Arabidopsis thaliana At1g33050 Uncharacterized protein

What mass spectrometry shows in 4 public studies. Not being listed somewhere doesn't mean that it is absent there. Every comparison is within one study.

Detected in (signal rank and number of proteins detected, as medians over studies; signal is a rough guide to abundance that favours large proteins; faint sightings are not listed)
• seedling: no. 2800 of 6300 (2 studies, 2500 to 3200)
• whole plant: no. 4500 of 8400 (2 studies, 3500 to 5500)

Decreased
• Arabidopsis thaliana plants; nitrogen starvation vs control with nitrogen, in atg5 knockout: 2.2× (n=4)
• Arabidopsis thaliana plants; nitrogen starvation vs control with nitrogen, in atg7 knockout: 2.8× (n=4)
• Arabidopsis thaliana plants; nitrogen starvation vs control with nitrogen, in atg8 nine-gene mutant: 2.6× (n=4)